**Nucleoporin (Tc00.1047053506301.30) in Trypanosoma cruzi**

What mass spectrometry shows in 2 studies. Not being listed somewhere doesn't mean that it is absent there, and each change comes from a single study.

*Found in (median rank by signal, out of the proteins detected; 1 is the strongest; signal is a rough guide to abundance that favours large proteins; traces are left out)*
epimastigotes	rank 1600 of 7500 (1 study)
cultured cells	rank 920 of 1900 (1 study)
amastigotes	rank 2500 of 4700 (1 study)